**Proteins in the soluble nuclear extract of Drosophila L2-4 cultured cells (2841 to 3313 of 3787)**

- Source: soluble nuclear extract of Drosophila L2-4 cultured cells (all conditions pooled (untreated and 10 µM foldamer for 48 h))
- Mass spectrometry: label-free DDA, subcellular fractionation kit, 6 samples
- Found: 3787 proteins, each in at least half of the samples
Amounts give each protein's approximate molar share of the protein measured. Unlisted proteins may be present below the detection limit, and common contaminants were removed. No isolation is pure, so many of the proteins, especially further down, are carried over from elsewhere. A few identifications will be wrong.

gene_name	name	amount (ppm)	found_in
Plod	Procollagen-lysine,2-oxoglutarate 5-dioxygenase	7.8	6/6
Dmel\CG8531	LD27406p	7.8	6/6
l(2)k14710	Tetratricopeptide repeat domain 7, isoform B	7.8	6/6
CG3149	Man(5)GlcNAc(2)-PP-dolichol translocation protein RFT1	7.8	6/6
Nxt1	NTF2-related export protein	7.7	4/6
mmy	Mummy, isoform B	7.7	6/6
Dmel\CG14883	FI21838p1	7.7	6/6
east	EG:133E12.4 protein	7.7	6/6
Dmel\CG4291	FI17537p1	7.7	5/6
IntS10	Integrator complex subunit 10	7.6	6/6
Dmel\CG5567	FI11325p	7.6	5/6
Dmel\CG9945	DDB1- and CUL4-associated factor 11 homolog	7.6	5/6
Timm29	RE03721p	7.6	3/6
Uba3	Nedd8-activating enzyme E1 catalytic subunit	7.6	3/6
betaggt-I	Geranylgeranyl transferase type I subunit beta	7.6	4/6
Dhfr	Dihydrofolate reductase	7.6	3/6
CG14100	rRNA methyltransferase 3, mitochondrial	7.6	6/6
Sec16	Secretory 16, isoform E	7.6	6/6
par-1	Non-specific serine/threonine protein kinase	7.6	4/6
Mbs	Myosin binding subunit, isoform N	7.6	6/6
Mulk	Acylglycerol kinase, mitochondrial	7.5	6/6
CG8611	Probable ATP-dependent RNA helicase CG8611	7.5	6/6
mop	Myopic	7.5	6/6
Sec6	Exocyst complex component 3	7.5	5/6
Max	Protein max	7.5	3/6
Nab2	Zinc finger CCCH domain-containing protein 14	7.5	4/6
Spf30	Survival of motor neuron-related-splicing factor 30	7.5	4/6
Dmel\CG12237	LP01149p	7.5	6/6
Pdk	[Pyruvate dehydrogenase (acetyl-transferring)] kinase, mitochondrial	7.4	6/6
GPHR	Golgi pH regulator	7.4	5/6
Dmel\CG14721	Thiamine diphosphokinase	7.4	5/6
Dmel\CG5114	GM02567p	7.4	6/6
bug	Bunker gear	7.4	6/6
Rab3GAP1	Rab3 GTPase-activating protein catalytic subunit	7.4	6/6
CG13621	BolA-like protein DDB_G0274169	7.4	5/6
TfIIEalpha	Transcription initiation factor IIE subunit alpha	7.3	3/6
EP(2)2054	RNA helicase	7.3	6/6
Madm	Nuclear receptor-binding protein homolog	7.3	6/6
AsnS	Asparagine synthetase [glutamine-hydrolyzing]	7.3	6/6
MBD-R2	Protein MBD-R2	7.2	4/6
Tango5	FI17817p1	7.2	6/6
AlaRS-m	Alanine--tRNA ligase, mitochondrial	7.2	6/6
Ids	Iduronate 2-sulfatase	7.2	5/6
Rtf1	RNA polymerase-associated protein Rtf1	7.2	4/6
ecd	Protein ecdysoneless	7.2	6/6
CG2159	GH16843p	7.2	4/6
CG8414	Polynucleotide 5'-hydroxyl-kinase NOL9	7.2	5/6
Vsx1	FI01127p	7.2	4/6
nero	Deoxyhypusine hydroxylase	7.1	3/6
TfIIEbeta	Transcription initiation factor IIE subunit beta	7.1	4/6
Ugt36A1	IP04436p	7.1	6/6
kin17	FI03293p	7.1	3/6
mtd	Mustard, isoform V	7.1	6/6
CT11439	Leucine-rich repeat-containing protein 59	7.1	6/6
wapl	Protein wings apart-like	7.1	5/6
CG11134	Probable methylthioribulose-1-phosphate dehydratase	7.1	4/6
beag	Beag	7.1	5/6
Chrac-16	Chromatin accessibility complex 16kD protein	7.1	3/6
BCAS2	Pre-mRNA-splicing factor SPF27	7.1	5/6
dos	Protein daughter of sevenless	7.1	6/6
Surf1	SURF1-like protein	7.1	4/6
Gmer	Probable GDP-L-fucose synthase	7	4/6
OXA1L	BcDNA.GH02220	7	6/6
Nup153	Nuclear pore complex protein Nup153	7	5/6
galectin	Galectin	7	5/6
pcm	5-3 exoribonuclease 1	7	6/6
Abcd1	ATP-binding cassette sub-family D member 1	7	6/6
GstZ1	Probable maleylacetoacetate isomerase 1	7	5/6
Argk2	Arginine kinase	7	6/6
Dmel\CG13390	Mitochondrial ribosome-associated GTPase 2	7	6/6
Msp300	Muscle-specific protein 300 kDa, isoform G	7	6/6
AMPdeam	AMP deaminase	7	6/6
sxc	Protein O-GlcNAc transferase	7	6/6
l(3)72Dn	FI05332p	7	6/6
Cpsf73	Cleavage and polyadenylation specificity factor 73	6.9	6/6
crq	Protein croquemort	6.9	6/6
mib2	RING-type E3 ubiquitin transferase	6.9	6/6
lig3	DNA ligase	6.9	5/6
Dmel\CG3045	GH14326p	6.9	4/6
sno	Protein strawberry notch	6.9	6/6
Tsp3A	Tetraspanin	6.9	6/6
egg	Histone-lysine N-methyltransferase eggless	6.9	6/6
ssp2	LD42058p	6.9	4/6
dgt3	Augmin complex subunit dgt3	6.8	6/6
ND-19	NADH dehydrogenase [ubiquinone] 1 alpha subcomplex subunit 8	6.8	5/6
Dmel\CG3008	Serine/threonine-protein kinase RIO3	6.8	6/6
Asun	Protein asunder	6.8	6/6
p120ctn	Adherens junction protein p120	6.8	6/6
tyf	Twenty-four, isoform B	6.8	6/6
Archease	Protein archease-like	6.8	5/6
Atu	Another transcription unit protein	6.8	3/6
Dmel\CG5292	RE41712p	6.8	4/6
CG14043	KIF-binding protein	6.7	6/6
Ubc7	Ubiquitin-conjugating enzyme E2 G2	6.7	3/6
Polr3D	FI04119p	6.7	4/6
Ciao1	Probable cytosolic iron-sulfur protein assembly protein Ciao1	6.7	6/6
CG9004	Nucleolar MIF4G domain-containing protein 1 homolog	6.7	3/6
GstE9	Glutathione S transferase E9	6.7	6/6
Dmel\CG12576	RE18169p	6.7	4/6
Ccdc56	Cytochrome c oxidase assembly factor 3, mitochondrial	6.7	3/6
IntS9	Integrator complex subunit 9	6.7	6/6
mRpS18B	28S ribosomal protein S18-2, mitochondrial	6.6	4/6
MAP1B	Methionine aminopeptidase	6.6	6/6
Dmel\CG15814	FI05221p	6.6	6/6
Dmel\CG8064	GH01043p	6.6	5/6
Pi3K21B	Pi3K21B, isoform B	6.6	6/6
cin	Molybdenum cofactor synthesis protein cinnamon	6.6	6/6
GILT1	GILT-like protein 1	6.6	6/6
CG7371-RA	Vacuolar protein sorting-associated protein 52 homolog	6.6	6/6
wap	DDB1- and CUL4-associated factor 7	6.6	4/6
Dmel\CG17660	GH17801p	6.6	5/6
CG33977-RA	Dolichol-phosphate mannosyltransferase subunit 3	6.5	3/6
Hsp22	Heat shock protein 22	6.5	3/6
ct	Homeobox protein cut	6.5	6/6
sli	Protein slit	6.5	6/6
Orc4	Origin recognition complex subunit 4	6.5	4/6
Gyk	Glycerol kinase	6.5	5/6
CG16804	Mevalonate kinase	6.5	4/6
Orai	Calcium release-activated calcium channel protein 1	6.5	5/6
bsd	non-specific serine/threonine protein kinase	6.4	6/6
Snp	3'-5' exonuclease Snipper	6.4	5/6
Rtc1	Probable RNA 3'-terminal phosphate cyclase-like protein	6.4	6/6
Dmel\CG5323	GEO08987p1	6.4	6/6
CG32281	tRNA (guanine(37)-N(1))-methyltransferase	6.4	6/6
IntS3	Integrator complex subunit 3	6.4	4/6
Cds	Phosphatidate cytidylyltransferase, photoreceptor-specific	6.4	5/6
Mvd	Diphosphomevalonate decarboxylase	6.4	5/6
PIG-K	Putative GPI-anchor transamidase	6.3	6/6
Gmap	Golgi microtubule-associated protein, isoform D	6.3	5/6
RabGGTa	Geranylgeranyl transferase type-2 subunit alpha	6.3	6/6
Caf1-105	Chromatin assembly factor 1, p105 subunit	6.3	4/6
cbc	Protein CLP1 homolog	6.3	6/6
PCID2	PCI domain-containing protein 2 homolog	6.3	4/6
mRpS26	Small ribosomal subunit protein mS26	6.2	4/6
Cap-D2	Condensin complex subunit 1	6.2	6/6
Ctl2	Choline transporter-like 2	6.2	5/6
Atg18a	WD repeat domain phosphoinositide-interacting protein 2	6.2	4/6
Dmel\CG31637	LD35051p	6.2	3/6
Liprin-beta	AT31531p	6.2	3/6
Ostm1	GH26007p	6.2	5/6
Vps36	Vacuolar protein-sorting-associated protein 36	6.2	5/6
Hsp27	Heat shock protein 27	6.2	6/6
BcDNA:RE40923	RE40923p	6.2	6/6
Dmel\CG6833	RNA exonuclease 4	6.1	5/6
Rbsn-5	LD29542p	6.1	6/6
TfIIA-S	Transcription initiation factor IIA subunit 2	6.1	3/6
RN-tre	Related to the N terminus of tre oncogene, isoform B	6.1	5/6
SA1	LD34181p	6.1	5/6
Pfdn4	Probable prefoldin subunit 4	6.1	3/6
CG8810	GEO02273p1	6.1	3/6
GstE11	Glutathione S transferase E11, isoform A	6.1	4/6
A4UZI0	Kinesin heavy chain 73, isoform C	6.1	6/6
car	Vacuolar protein sorting-associated protein 33A	6.1	6/6
Dmel\CG3732	Zinc finger Ran-binding domain-containing protein 2	6	4/6
BcDNA:GH03108	DnaJ homolog subfamily C member 21	6	3/6
EG:65F1.1	Uncharacterized protein, isoform E	6	6/6
jigr1	Jing interacting gene regulatory 1, isoform A	6	3/6
Sin	Sex-lethal interactor, isoform C	6	6/6
GatA	Glutamyl-tRNA(Gln) amidotransferase subunit A, mitochondrial	6	5/6
CG13372	LD21943p	6	6/6
Hlc	RNA helicase	6	4/6
Pis	CDP-diacylglycerol--inositol 3-phosphatidyltransferase	6	3/6
ais	Probable ATP-dependent RNA helicase DDX52	6	3/6
MED15	Mediator of RNA polymerase II transcription subunit 15	5.9	6/6
CG12056	Neuferricin homolog	5.9	5/6
Tango14	Ditrans,polycis-polyprenyl diphosphate synthase ((2E,6E)-farnesyldiphosphate specific)	5.9	6/6
Sou	GH10162p	5.9	5/6
CG4953	Probable trafficking protein particle complex subunit 13 homolog	5.9	6/6
Tti1	Uncharacterized protein	5.9	6/6
CG11342	Probable RNA methyltransferase CG11342	5.9	4/6
l(3)87Df	Cytochrome c oxidase assembly protein COX20, mitochondrial	5.9	5/6
MESR3	Misexpression suppressor of ras 3	5.9	6/6
whd	Carnitine O-palmitoyltransferase	5.8	6/6
fs(1)N	Solute carrier family 12 member 8	5.8	6/6
gek	Serine/threonine-protein kinase Genghis Khan	5.8	5/6
CG13923-RA	Uncharacterized protein, isoform C	5.8	4/6
Pmi	Transmembrane protein 11 homolog, mitochondrial	5.8	4/6
Usp47	Ubiquitin carboxyl-terminal hydrolase 47	5.8	6/6
Cnot4	CCR4-NOT transcription complex subunit 4, isoform L	5.8	6/6
Atac3	Ada2a-containing complex component 3, isoform B	5.8	6/6
puf	Ubiquitin carboxyl-terminal hydrolase puf	5.8	6/6
BcDNA.GH08385	BcDNA.GH08385	5.7	6/6
c11.1	C11.1, isoform A	5.7	6/6
CG8475	Probable phosphorylase b kinase regulatory subunit beta	5.7	5/6
Lk6	Lk6 kinase, isoform B	5.7	3/6
Klp3A	EG:BACR25B3.9 protein	5.7	6/6
Dmel\CG11788	Sister chromatid cohesion protein DCC1	5.7	4/6
Snup	Snurportin-1	5.7	6/6
Dmel\CG34195	Methyltransferase-like protein	5.7	6/6
Atg7	Ubiquitin-like modifier-activating enzyme ATG7	5.7	6/6
Dmel\CG15478	SD03340p	5.7	5/6
SKI3	LP07472p	5.7	6/6
svr	Carboxypeptidase D	5.7	6/6
Aats-ser	Seryl-tRNA synthetase	5.7	6/6
CG8399	Putative ferric-chelate reductase 1 homolog	5.7	6/6
Acf1	ATP-dependent chromatin assembly factor large subunit	5.7	6/6
htk	Hat-trick, isoform D	5.7	6/6
ArgRS-m	Arginyl-tRNA synthetase	5.7	5/6
Spn	Spinophilin, isoform F	5.6	6/6
Dmel\CG6686	RE11167p	5.6	3/6
JMJD6	Bifunctional arginine demethylase and lysyl-hydroxylase JMJD6	5.6	3/6
Dmel\CG2059	sn-1-specific diacylglycerol lipase ABHD11	5.6	5/6
tst	LD23303p	5.6	6/6
Phf7	LD43541p	5.6	3/6
Upf3	FI21285p1	5.6	3/6
Dmel\CG14646	RE35255p	5.6	5/6
Git	ARF GTPase-activating protein Git	5.6	6/6
Dmel\CG12499	Nucleolar pre-ribosomal-associated protein 1	5.6	6/6
egr	Tumor necrosis factor family member eiger	5.6	4/6
Dmel\CG3358	Deoxyribonuclease TATDN1	5.5	4/6
Dmel\CG2921	Sugar phosphate phosphatase	5.5	5/6
put	Serine/threonine-protein kinase receptor	5.5	6/6
Alg2	Alpha-1,3/1,6-mannosyltransferase ALG2	5.5	6/6
CG3338-RA	Vacuolar protein sorting-associated protein 53 homolog	5.5	6/6
scramb1	Phospholipid scramblase	5.5	6/6
Xpc	DNA repair protein complementing XP-C cells homolog	5.5	5/6
CG16940-RC	Dis3 like 3-5 exoribonuclease 2, isoform A	5.5	4/6
Fibp	Fibp, isoform J	5.4	3/6
Dmel\CG10413	Solute carrier family 12 member 9	5.4	4/6
Tsc1	LD23779p	5.4	6/6
l(3)02640	Hydroxymethylbilane synthase	5.4	5/6
miple2	FI07208p	5.4	5/6
Dmel\CG7133	DnaJ homolog subfamily B member 9	5.4	5/6
AOX1	Aldehyde oxidase 1	5.4	6/6
esc	Polycomb protein esc	5.4	3/6
CT18477	GH08155p	5.4	6/6
dnt	Tyrosine-protein kinase Dnt	5.3	4/6
Pgant6	N-acetylgalactosaminyltransferase 6	5.3	6/6
KrT95D	Krueppel target at 95D, isoform A	5.3	5/6
Snx21	Sorting nexin 21, isoform B	5.3	6/6
anon-66Db	Uncharacterized protein, isoform C	5.3	5/6
Dmel\CG3448	RE59279p	5.3	3/6
CG7194	Cyclic GMP-AMP synthase-like protein	5.2	6/6
Kdm5	Lysine-specific demethylase 5	5.2	6/6
DMAP1	DNA methyltransferase 1-associated protein 1	5.2	5/6
Rrp6	Exosome complex component 10 homolog	5.2	5/6
PNUTS	Phosphatase 1 nuclear targeting subunit, isoform D	5.2	3/6
mbm	Protein mushroom body miniature	5.2	4/6
CG7872	DnaJ homolog subfamily C member 25 homolog	5.2	6/6
Dmel\CG15141	LD24839p	5.2	5/6
Rtn4ip1	NAD(P)H oxidoreductase RTN4IP1, mitochondrial	5.2	4/6
CG1622-RA	Pre-mRNA-splicing factor 38	5.1	4/6
MCU	Calcium uniporter protein, mitochondrial	5.1	4/6
Dgp-1	Dgp-1, isoform A	5.1	6/6
MED1	Mediator of RNA polymerase II transcription subunit 1	5.1	5/6
Syx18	Syntaxin-18	5.1	5/6
Rai1	Decapping and exoribonuclease protein Rai1	5.1	4/6
MESR6	LD22716p	5.1	6/6
feo	Fascetto	5.1	5/6
msl-3	Protein male-specific lethal-3	5	4/6
CSN8	COP9 signalosome complex subunit 8	5	3/6
Edem1	alpha-1,2-Mannosidase	5	6/6
MsrA	Peptide methionine sulfoxide reductase	5	3/6
cmtr2	Cap-specific mRNA (nucleoside-2'-O-)-methyltransferase 2	5	6/6
Dmel\CG10916	LD46221p	5	6/6
Arpc3B	Actin-related protein 2/3 complex subunit 3	5	3/6
Dmel\CG8435	Splicing factor YJU2	5	6/6
BEST:GH22856	Glycogen debrancher	5	6/6
ric8a	Chaperone Ric-8	4.9	5/6
Ugt316A1	LD38128p	4.9	5/6
Dmel\CG17712	BcDNA.GH03377	4.9	5/6
Gprk1	G protein-coupled receptor kinase 1	4.9	6/6
Liprin-alpha	LD33094p	4.9	6/6
Dmel\CG8547	Uncharacterized protein, isoform C	4.9	5/6
Galt	Probable galactose-1-phosphate uridylyltransferase	4.9	3/6
Rab21	Rab21, isoform A	4.9	3/6
Dmel\CG5555	BRCA1-associated protein	4.9	3/6
Ranbp21	LD26789p	4.9	6/6
WDR79	Telomerase Cajal body protein 1 homolog	4.9	5/6
Ulp1	GH15225p	4.9	5/6
p38a	Mitogen-activated protein kinase p38a	4.9	3/6
Sec71	LD29171p	4.8	6/6
gwl	Microtubule-associated serine/threonine-protein kinase-like	4.8	5/6
Dmel\CG1582	Putative ATP-dependent RNA helicase DHX57	4.8	6/6
SDS3	FI07430p	4.8	3/6
RhoGAPp190	Rho GTPase-activating protein 190	4.8	6/6
anon-WO0118547.367	3-oxoacyl-[acyl-carrier-protein] synthase	4.8	4/6
Dmel\CG5439	LD35592p	4.8	3/6
Dmel\CG4610	Protein MTO1 homolog, mitochondrial	4.8	4/6
bs13c01.y1	Mitochondrial 18 kDa protein	4.8	3/6
Dmel\CG11396	RE19263p	4.8	6/6
Mvl	Protein Malvolio	4.7	4/6
mtgo	LD30602p	4.7	3/6
CG6621	Tetratricopeptide repeat protein 14 homolog	4.7	6/6
Src64B	Tyrosine-protein kinase Src64B	4.7	6/6
Dmel\CG13671	GH24192p	4.7	4/6
CG3251	OTU domain-containing protein CG3251	4.7	6/6
Art7	Protein arginine N-methyltransferase 7	4.7	6/6
mRpS23	Mitochondrial ribosomal protein S23	4.7	4/6
AdipoR	Adiponectin receptor protein	4.7	4/6
Tmem131	Transmembrane protein 131 homolog	4.7	6/6
PolE1	DNA polymerase epsilon catalytic subunit 1	4.6	6/6
Pfrx	6-phosphofructo-2-kinase, isoform A	4.6	6/6
Lint-O	L(3)mbt interactor in ovarian somatic cells, isoform A	4.6	4/6
Alg3	Dolichyl-P-Man:Man5GlcNAc2-PP-dolichol alpha-1,3-mannosyltransferase Alg3	4.6	6/6
Mgat1	Alpha1,3-mannose beta1,2-N-acetylglucosaminyltransferase 1	4.6	5/6
Claspin	Claspin	4.6	5/6
Cdk2	Cyclin-dependent kinase 2	4.6	5/6
Phax	Phosphorylated adapter RNA export protein	4.6	4/6
Alg9	Alpha-1,2-mannosyltransferase Alg9	4.6	6/6
Neos	Neosin, isoform A	4.6	6/6
Zwilch	Protein zwilch	4.6	6/6
RhoGAP15B	Rho GTPase activating protein at 15B, isoform B	4.6	6/6
Brms1	BRMS1 transcriptional repressor	4.6	3/6
Rbpn-5	LD23155p	4.5	3/6
Hmg-2	High mobility group protein 2	4.5	6/6
Sgsh	N-sulfoglucosamine sulfohydrolase	4.5	6/6
Cpsf160	Cleavage and polyadenylation specificity factor subunit 1	4.5	6/6
Rcd1	Reduction in Cnn dots 1, isoform C	4.5	6/6
Bug22	Cilia- and flagella-associated protein 20	4.5	3/6
Golgin84	Golgin-84	4.5	6/6
stwl	Stonewall, isoform B	4.5	6/6
sicily	NADH dehydrogenase (ubiquinone) complex I, assembly factor 6 homolog	4.5	5/6
Dmel\CG4332	Lipid scramblase CLPTM1L	4.5	6/6
MED8	Mediator of RNA polymerase II transcription subunit 8	4.5	4/6
wdp	Protein windpipe	4.5	6/6
Tm2	Tropomyosin-2	4.4	4/6
Mob4	MOB kinase activator-like 4	4.4	3/6
cue	Protein cueball	4.4	6/6
Tmf	FI19713p1	4.4	4/6
NitFhit	Nitrilase and fragile histidine triad fusion protein NitFhit	4.4	6/6
Eip63E	Ecdysone-induced protein 63E, isoform H	4.4	3/6
Dmel\CG11474	Sugar phosphate phosphatase	4.4	5/6
Kif3C	Kinesin-like protein	4.4	5/6
stmA	Protein EFR3 homolog cmp44E	4.4	6/6
Dmel\CG10333	RNA helicase	4.4	3/6
NC2alpha	Negative cofactor 2alpha	4.4	4/6
Rnf11	GEO07743p1	4.4	3/6
SCCRO	DCN1-like protein 1	4.4	5/6
DIP2	Disco-interacting protein 2	4.4	4/6
Hnf4	Transcription factor HNF-4 homolog	4.4	3/6
Ziz	Zizimin, isoform I	4.4	6/6
Elmod	LD01482p	4.3	6/6
bon	Bonus, isoform D	4.3	6/6
CanA-14F	Serine/threonine-protein phosphatase 2B catalytic subunit 3	4.3	4/6
Cdc16	Cell division cycle 16	4.3	6/6
Acsf2	Medium-chain acyl-CoA ligase ACSF2, mitochondrial	4.3	6/6
Ehbp1	Eps15 homology domain containing protein-binding protein 1, isoform G	4.3	5/6
grp	Serine/threonine-protein kinase grp	4.3	6/6
Dmel\CG7806	LD42916p	4.3	6/6
slmb	LD08669p	4.3	4/6
oys	Lysophospholipid acyltransferase 6	4.2	6/6
mRNA-cap	mRNA-capping enzyme	4.2	3/6
CG13588	RNase NYN domain-containing protein	4.2	4/6
MED4	Mediator of RNA polymerase II transcription subunit 4	4.2	5/6
Zw10	Centromere/kinetochore protein zw10	4.2	5/6
Nmnat	Nicotinamide-nucleotide adenylyltransferase	4.2	4/6
yellow-f	L-dopachrome tautomerase yellow-f	4.2	4/6
Cdk8	Cyclin-dependent kinase 8	4.2	5/6
AMPKalpha	AMP-activated protein kinase alpha subunit, isoform A	4.2	4/6
Mau2	MAU2 chromatid cohesion factor homolog	4.2	4/6
enc	Protein encore	4.2	6/6
frc	UDP-sugar transporter UST74c	4.2	6/6
CG6136	Copper homeostasis protein cutC homolog	4.1	3/6
mRpL19	Large ribosomal subunit protein bL19m	4.1	6/6
AsnRS-m	Asparagine--tRNA ligase	4.1	5/6
Dmel\CG4884	MIP05919p	4.1	3/6
ptr	EG:BACH48C10.5 protein	4.1	6/6
CG4853-RA	Uncharacterized protein, isoform C	4.1	6/6
Dmel\CG2931	RNA-binding motif protein 42	4.1	3/6
Dmel\CG7728	LD38375p	4.1	4/6
Taf4	Transcription initiation factor TFIID subunit 4	4.1	4/6
Dmel\CG10907	Spliceosome-associated protein CWC27 homolog	4.1	5/6
APC4	Anaphase-promoting complex subunit 4	4.1	6/6
Top3beta	DNA topoisomerase 3-beta	4.1	3/6
Dmel\CG34150	Complex III assembly factor LYRM7	4.1	3/6
anon-EST:Posey170	LD38004p	4.1	4/6
Iru	E3 ubiquitin-protein ligase Iruka	4	3/6
Xe7	Xe7, isoform A	4	4/6
Gk	Glycerol kinase	4	6/6
pes	Protein peste	4	6/6
Nipped-A	Transcription-associated protein 1	4	6/6
Fitm2	Acyl-coenzyme A diphosphatase FITM2	4	5/6
Ets97D	DNA-binding protein Ets97D	4	6/6
Pex10	RING-type E3 ubiquitin transferase	4	4/6
Vps39	Vacuolar protein sorting-associated protein 39 homolog	4	6/6
loco	Regulator of G-protein signaling loco	4	6/6
CG15027	Translation machinery-associated protein 16 homolog	4	3/6
Ctl1	Choline transporter-like 1	4	6/6
Dmel\CG5961	F-box only protein 9	4	4/6
CG7218	Protein TAPT1 homolog	4	6/6
Wdr33	LD24014p	4	3/6
dl	Embryonic polarity protein dorsal	4	4/6
CG9588	26S proteasome non-ATPase regulatory subunit 9	3.9	3/6
Gem3	RNA helicase	3.9	5/6
Taf7	Transcription initiation factor TFIID subunit 7	3.9	3/6
Dredd	Caspase-8	3.9	6/6
Dmel\CG5877	Uncharacterized protein, isoform A	3.9	5/6
Acox57D-p	Acyl-coenzyme A oxidase	3.9	6/6
Dmel\CG1951	LD39455p	3.9	5/6
Dmel\CG17224	FI09636p	3.9	4/6
hrm	Hermes, isoform A	3.9	5/6
Dmel\CG8001	GH28796p	3.9	4/6
betaG	IP10750p	3.9	4/6
Fip1	FIP1-like 1 protein	3.9	3/6
Cdc23	Cell division cycle 23, isoform A	3.9	6/6
ND-B17.2	NADH dehydrogenase [ubiquinone] 1 alpha subcomplex subunit 12	3.9	3/6
Grip71	Grip71	3.9	5/6
RIOK2	Non-specific serine/threonine protein kinase	3.9	4/6
vap	GH13542p	3.8	6/6
Grip91	Gamma-tubulin complex component 3	3.8	6/6
Adck1	AarF domain-containing kinase 1	3.8	5/6
CG9776	Zinc finger matrin-type protein CG9776	3.8	4/6
Pih1D1	PIH1 domain containing 1, isoform D	3.8	5/6
CG17683	Probable cytosolic Fe-S cluster assembly factor CG17683	3.8	6/6
PAN2	PAN2-PAN3 deadenylation complex catalytic subunit PAN2	3.8	6/6
PIG-X	Phosphatidylinositol-glycan biosynthesis class X protein	3.8	4/6
Glg1	Golgi complex-localized glycoprotein 1, isoform A	3.8	6/6
BcDNA:RE11282	Uncharacterized protein	3.8	4/6
zfh1	Zinc finger protein 1	3.8	5/6
mars	Guanylate kinase-associated protein mars	3.8	3/6
sowah	LD31582p	3.8	3/6
Dmel\CG10809	Ankyrin repeat domain-containing protein 54	3.7	4/6
kz	Probable ATP-dependent RNA helicase kurz	3.7	5/6
Steep1	STING ER exit protein	3.7	3/6
Tsp	GH27479p	3.7	4/6
cact	NF-kappa-B inhibitor cactus	3.7	6/6
Dmel\CG13907	GH22266p	3.7	5/6
Bruce	BIR repeat containing ubiquitin-conjugating enzyme, isoform C	3.7	6/6
Dmel\CG9784	SD21513p	3.7	3/6
MFS16	Major facilitator superfamily transporter 16, isoform A	3.7	5/6
CG30022;CG30023	Persulfide dioxygenase ETHE1, mitochondrial	3.7	5/6
PAN3	PAN2-PAN3 deadenylation complex subunit PAN3	3.7	4/6
mTor	Serine/threonine-protein kinase mTor	3.7	6/6
CG10341	H/ACA ribonucleoprotein complex non-core subunit NAF1	3.7	3/6
Dmel\CG8675	CG8675-PA	3.7	3/6
BRWD3	BRWD3	3.6	6/6
mud	Mushroom body defect, isoform F	3.6	6/6
Asap	ArfGAP with SH3 domain, ANK repeat and PH domain-containing protein	3.6	3/6
Nnf1a	Nnf1a	3.6	4/6
Lac	Lachesin	3.6	6/6
Rab9	small monomeric GTPase	3.6	3/6
Dmel\CG15445	LD38858p	3.6	5/6
4E-T	Eukaryotic translation initiation factor 4E transporter	3.6	3/6
pita	Zinc finger protein pita	3.6	5/6
CG33111-RA	Shootin-1	3.6	4/6
CG9545	Uncharacterized protein, isoform B	3.6	5/6
Dmel\CG13124	GH06222p	3.6	4/6
Unc-115b	Uncoordinated 115b, isoform B	3.6	6/6
Dmel\CG2247	LD23158p	3.5	4/6
aux	Auxilin, isoform C	3.5	6/6
Tgt	Queuine tRNA-ribosyltransferase catalytic subunit	3.5	4/6
Acbp7	LD25952p	3.5	5/6
0670/06	LD24362p	3.5	4/6
Setx	Uncharacterized protein, isoform B	3.5	6/6
Dmel\CG9123	FI12409p	3.5	4/6
Brf	B-related factor 1	3.5	5/6
SLC46	Probable peptidoglycan muropeptide transporter SLC46	3.5	5/6
Dmel\CG11436	LD19190p	3.5	6/6
nbs	Nibrin	3.5	3/6
rho-4	Rhomboid protease	3.4	5/6
S6kII	Non-specific serine/threonine protein kinase	3.4	6/6
Cwc25	Cwc25	3.4	3/6
uri	Unconventional prefoldin RPB5 interactor-like protein	3.4	4/6
CG12167	Uncharacterized protein, isoform B	3.4	6/6
Drice	Caspase drICE	3.4	6/6
Dmel\CG7139	Smr domain-containing protein	3.4	3/6
Crag	DENN domain-containing protein Crag	3.4	4/6
CG12263-RA	GPI ethanolamine phosphate transferase 3	3.3	6/6
Taf5	Transcription initiation factor TFIID subunit 5	3.3	5/6
Dmel\CG1407	Palmitoyltransferase	3.3	6/6
mRRF2	Ribosome-releasing factor 2, mitochondrial	3.3	6/6
ssp	LD31163p	3.3	3/6
Fcp1	RNA polymerase II subunit A C-terminal domain phosphatase	3.3	4/6
CG5004-RA	Uncharacterized protein, isoform B	3.3	4/6
clt	Cricklet	3.3	6/6
alc	Alicorn, isoform B	3.3	3/6
Rbf2	RE32990p	3.3	6/6
fs(1)Yb	Female sterile (1) Yb	3.3	6/6
CG9890	Zinc finger protein 277	3.3	6/6
Vps13B	Vacuolar protein sorting 13B, isoform A	3.3	6/6
SamDC	S-adenosylmethionine decarboxylase proenzyme	3.2	3/6
Dmel\CG3520	FI21439p1	3.2	6/6